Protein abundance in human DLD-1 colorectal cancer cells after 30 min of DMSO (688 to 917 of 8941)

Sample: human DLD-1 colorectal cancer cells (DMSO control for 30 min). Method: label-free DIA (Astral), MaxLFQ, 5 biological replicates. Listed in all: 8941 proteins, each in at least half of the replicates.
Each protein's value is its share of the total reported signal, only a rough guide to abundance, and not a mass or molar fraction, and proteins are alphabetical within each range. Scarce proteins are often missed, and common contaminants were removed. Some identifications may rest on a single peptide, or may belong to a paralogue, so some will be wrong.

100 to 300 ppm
- AARS1 Alanine--tRNA ligase, cytoplasmic
- ACO2 Aconitate hydratase, mitochondrial
- ACOT7 Cytosolic acyl coenzyme A thioester hydrolase
- ACP1 Low molecular weight phosphotyrosine protein phosphatase
- ACTR1A Alpha-centractin
- ACTR2 Actin-related protein 2
- ACTR3 Actin-related protein 3
- ADH5 Alcohol dehydrogenase class-3
- ADI1 Acireductone dioxygenase
- AIFM1 Apoptosis-inducing factor 1, mitochondrial
- ALDH18A1 Delta-1-pyrroline-5-carboxylate synthase
- ALDH1B1 Aldehyde dehydrogenase X, mitochondrial
- AP1B1 AP-1 complex subunit beta-1
- AP2A1 AP-2 complex subunit alpha-1
- ARHGDIA Rho GDP-dissociation inhibitor 1
- ARL6IP1 ADP-ribosylation factor-like protein 6-interacting protein 1
- ARPC3 Actin-related protein 2/3 complex subunit 3
- ATP5MG ATP synthase F(0) complex subunit g, mitochondrial
- ATP5PF ATP synthase peripheral stalk subunit F6, mitochondrial
- ATP5PO ATP synthase peripheral stalk subunit OSCP, mitochondrial
- ATP6V1B2 V-type proton ATPase subunit B, brain isoform
- BAG2 BAG family molecular chaperone regulator 2
- BAX Apoptosis regulator BAX
- BCAP31 B-cell receptor-associated protein 31
- BLVRB Flavin reductase (NADPH)
- BRIX1 Ribosome biogenesis protein BRX1 homolog
- BTF3L4 Transcription factor BTF3 homolog 4
- BUB3 Mitotic checkpoint protein BUB3
- CAD Multifunctional protein CAD
- CAPN2 Calpain-2 catalytic subunit
- CAPZA2 F-actin-capping protein subunit alpha-2
- CARM1 Histone-arginine methyltransferase CARM1
- CAST Calpastatin
- CBX5 Chromobox protein homolog 5
- CD63 CD63 antigen
- CDK1 Cyclin-dependent kinase 1
- CDV3 Protein CDV3 homolog
- CHORDC1 Cysteine and histidine-rich domain-containing protein 1
- CNPY2 Protein canopy homolog 2
- COPZ1 Coatomer subunit zeta-1
- CORO1C Coronin-1C
- COTL1 Coactosin-like protein
- COX17 Cytochrome c oxidase copper chaperone
- COX6C Cytochrome c oxidase subunit 6C
- COX7A2 Cytochrome c oxidase subunit 7A2, mitochondrial
- CSNK2A1 Casein kinase II subunit alpha
- CTNNB1 Catenin beta-1
- CTNND1 Catenin delta-1
- CYB5R3 NADH-cytochrome b5 reductase 3
- DAD1 Dolichyl-diphosphooligosaccharide--protein glycosyltransferase subunit DAD1
- DDAH1 N(G),N(G)-dimethylarginine dimethylaminohydrolase 1
- DDB1 DNA damage-binding protein 1
- DDX18 ATP-dependent RNA helicase DDX18
- DDX6 Probable ATP-dependent RNA helicase DDX6
- DHCR7 7-dehydrocholesterol reductase
- DIS3L2 DIS3-like exonuclease 2
- DLST Dihydrolipoyllysine-residue succinyltransferase component of 2-oxoglutarate dehydrogenase complex, mitochondrial
- DNAJA1 DnaJ homolog subfamily A member 1
- DNPH1 5-hydroxymethyl-dUMP N-hydrolase
- DPP3 Dipeptidyl peptidase 3
- DYNC1I2 Cytoplasmic dynein 1 intermediate chain 2
- DYNC1LI1 Cytoplasmic dynein 1 light intermediate chain 1
- DYNLRB1 Dynein light chain roadblock-type 1
- EDF1 Endothelial differentiation-related factor 1
- EEF1E1 Eukaryotic translation elongation factor 1 epsilon-1
- EIF3A Eukaryotic translation initiation factor 3 subunit A
- EIF3E Eukaryotic translation initiation factor 3 subunit E
- EIF3F Eukaryotic translation initiation factor 3 subunit F
- EIF3G Eukaryotic translation initiation factor 3 subunit G
- EIF3K Eukaryotic translation initiation factor 3 subunit K
- EIF4E Eukaryotic translation initiation factor 4E
- EIF4G1 Eukaryotic translation initiation factor 4 gamma 1
- EIF5B Eukaryotic translation initiation factor 5B
- ENO2 Gamma-enolase
- ERGIC2 Endoplasmic reticulum-Golgi intermediate compartment protein 2
- ERP44 Endoplasmic reticulum resident protein 44
- ETFA Electron transfer flavoprotein subunit alpha, mitochondrial
- ETFB Electron transfer flavoprotein subunit beta
- FAF2 FAS-associated factor 2
- FARSB Phenylalanine--tRNA ligase beta subunit
- FKBP2 Peptidyl-prolyl cis-trans isomerase FKBP2
- FNBP1L Formin-binding protein 1-like
- FUBP3 Far upstream element-binding protein 3
- GAR1 H/ACA ribonucleoprotein complex subunit 1
- GCN1 Stalled ribosome sensor GCN1
- GET3 ATPase GET3
- GMPS GMP synthase [glutamine-hydrolyzing]
- GNB2 Guanine nucleotide-binding protein G(I)/G(S)/G(T) subunit beta-2
- GRPEL1 GrpE protein homolog 1, mitochondrial
- GSN Gelsolin
- GSPT1 Eukaryotic peptide chain release factor GTP-binding subunit ERF3A
- GTPBP4 GTP-binding protein 4
- HADHB Trifunctional enzyme subunit beta, mitochondrial
- HARS1 Histidine--tRNA ligase, cytoplasmic
- HDAC1 Histone deacetylase 1
- HDHD5 Haloacid dehalogenase-like hydrolase domain-containing 5
- HDLBP Vigilin
- HLA-A HLA class I histocompatibility antigen, A alpha chain
- HMGB3 High mobility group protein B3
- HMGN2 Non-histone chromosomal protein HMG-17
- HNRNPUL1 Heterogeneous nuclear ribonucleoprotein U-like protein 1
- IDE Insulin-degrading enzyme
- IPO4 Importin-4
- ISG15 Ubiquitin-like protein ISG15
- JPT2 Jupiter microtubule associated homolog 2
- KIF5B Kinesin-1 heavy chain
- KPNA1 Importin subunit alpha-5
- KPNA2 Importin subunit alpha-1
- LDHAL6B L-lactate dehydrogenase A-like 6B
- LMNB2 Lamin-B2
- LSM8 U6 snRNA-associated Sm-like protein LSm8
- LTA4H Leukotriene A-4 hydrolase
- LUC7L2 Putative RNA-binding protein Luc7-like 2
- MAGOHB/MAGOH Protein mago nashi homolog 2
- MCFD2 Multiple coagulation factor deficiency protein 2
- MCM2 DNA replication licensing factor MCM2
- MCM6 DNA replication licensing factor MCM6
- MCTS1 Malignant T-cell-amplified sequence 1
- ME2 NAD-dependent malic enzyme, mitochondrial
- MRTO4 mRNA turnover protein 4 homolog
- MSN Moesin
- MTCH2 Mitochondrial carrier homolog 2
- MYO1C Unconventional myosin-Ic
- NANS N-acetylneuraminate-9-phosphate synthase
- NAPA Alpha-soluble NSF attachment protein
- NDUFA5 NADH dehydrogenase [ubiquinone] 1 alpha subcomplex subunit 5
- NDUFA8 NADH dehydrogenase [ubiquinone] 1 alpha subcomplex subunit 8
- NDUFAB1 Acyl carrier protein, mitochondrial
- NDUFB10 NADH dehydrogenase [ubiquinone] 1 beta subcomplex subunit 10
- NIBAN2 Protein Niban 2
- NMT1 Glycylpeptide N-tetradecanoyltransferase 1
- NOP58 Nucleolar protein 58
- NPEPPS Puromycin-sensitive aminopeptidase
- NPM3 Nucleoplasmin-3
- OTUB1 Ubiquitin thioesterase OTUB1
- PAFAH1B3 Platelet-activating factor acetylhydrolase IB subunit alpha1
- PCK2 Phosphoenolpyruvate carboxykinase [GTP], mitochondrial
- PDAP1 28 kDa heat- and acid-stable phosphoprotein
- PDCD6 Programmed cell death protein 6
- PDHB Pyruvate dehydrogenase E1 component subunit beta, mitochondrial
- PFDN5 Prefoldin subunit 5
- PFKL ATP-dependent 6-phosphofructokinase, liver type
- PHIP PH-interacting protein
- POR NADPH--cytochrome P450 reductase
- PPA2 Inorganic pyrophosphatase 2, mitochondrial
- PPIL1 Peptidyl-prolyl cis-trans isomerase-like 1
- PPL Periplakin
- PRPF40A Pre-mRNA-processing factor 40 homolog A
- PSMB5 Proteasome subunit beta type-5
- PSMC2 26S proteasome regulatory subunit 7
- PSMC4 26S proteasome regulatory subunit 6B
- PSMC5 26S proteasome regulatory subunit 8
- PSMC6 26S proteasome regulatory subunit 10B
- PSMD3 26S proteasome non-ATPase regulatory subunit 3
- PSMD6 26S proteasome non-ATPase regulatory subunit 6
- PSME3 Proteasome activator complex subunit 3
- PUF60 Poly(U)-binding-splicing factor PUF60
- RAB14 Ras-related protein Rab-14
- RAB2A Ras-related protein Rab-2A
- RAB5C Ras-related protein Rab-5C
- RAD23B UV excision repair protein RAD23 homolog B
- RARS1 Arginine--tRNA ligase, cytoplasmic
- RBBP4 Histone-binding protein RBBP4
- RBM39 RNA-binding protein 39
- RCN2 Reticulocalbin-2
- RHOA Transforming protein RhoA
- RHOG Rho-related GTP-binding protein RhoG
- RPA2 Replication protein A 32 kDa subunit
- RPA3 Replication protein A 14 kDa subunit
- RRBP1 Ribosome-binding protein 1
- RSL1D1 Ribosomal L1 domain-containing protein 1
- RUVBL1 RuvB-like 1
- RUVBL2 RuvB-like 2
- S100A14 Protein S100-A14
- SAE1 SUMO-activating enzyme subunit 1
- SAFB2 Scaffold attachment factor B2
- SAR1A Small COPII coat GTPase SAR1A
- SARNP SAP domain-containing ribonucleoprotein
- SEC23B Protein transport protein Sec23B
- SEC61A1 Protein transport protein Sec61 subunit alpha isoform 1
- SEC61G Protein transport protein Sec61 subunit gamma
- SEPTIN11 Septin-11
- SEPTIN7 Septin-7
- SF3A1 Splicing factor 3A subunit 1
- SF3B2 Splicing factor 3B subunit 2
- SF3B3 Splicing factor 3B subunit 3
- SF3B4 Splicing factor 3B subunit 4
- SLC25A1 Tricarboxylate transport protein, mitochondrial
- SLC29A1 Equilibrative nucleoside transporter 1
- SLC7A5 Large neutral amino acids transporter small subunit 1
- SMAD2 Mothers against decapentaplegic homolog 2
- SMU1 WD40 repeat-containing protein SMU1
- SNRNP200 U5 small nuclear ribonucleoprotein 200 kDa helicase
- SNRPA U1 small nuclear ribonucleoprotein A
- SNRPC U1 small nuclear ribonucleoprotein C
- SNRPF Small nuclear ribonucleoprotein F
- SOD2 Superoxide dismutase [Mn], mitochondrial
- SP100 Nuclear autoantigen Sp-100
- SPCS2 Signal peptidase complex subunit 2
- SRM Spermidine synthase
- SRSF10 Serine/arginine-rich splicing factor 10
- SRSF5 Serine/arginine-rich splicing factor 5
- SRSF6 Serine/arginine-rich splicing factor 6
- SRSF9 Serine/arginine-rich splicing factor 9
- SSR3 Translocon-associated protein subunit gamma
- SUGT1 Protein SGT1 homolog
- SUMO1 Small ubiquitin-related modifier 1
- SYPL1 Synaptophysin-like protein 1
- TIMM44 Mitochondrial import inner membrane translocase subunit TIM44
- TMA7 Translation machinery-associated protein 7
- TMED2 Transmembrane emp24 domain-containing protein 2
- TMED7 Transmembrane emp24 domain-containing protein 7
- TMEM33 Transmembrane protein 33
- TOMM22 Mitochondrial import receptor subunit TOM22 homolog
- TOP1 DNA topoisomerase 1
- TPD52 Tumor protein D52
- TRMT112 Multifunctional methyltransferase subunit TRM112-like protein
- TTC1 Tetratricopeptide repeat protein 1
- TTLL12 Tubulin--tyrosine ligase-like protein 12
- TXNDC12 Thioredoxin domain-containing protein 12
- TXNRD1 Thioredoxin reductase 1, cytoplasmic
- U2SURP U2 snRNP-associated SURP motif-containing protein
- UBE2D1 Ubiquitin-conjugating enzyme E2 D1
- UQCRFS1 Cytochrome b-c1 complex subunit Rieske, mitochondrial
- VDAC3 Non-selective voltage-gated ion channel VDAC3
- VPS18 Vacuolar protein sorting-associated protein 18 homolog
- VPS26A Vacuolar protein sorting-associated protein 26A
- VPS35 Vacuolar protein sorting-associated protein 35
- YBX3 Y-box-binding protein 3
- ZYX Zyxin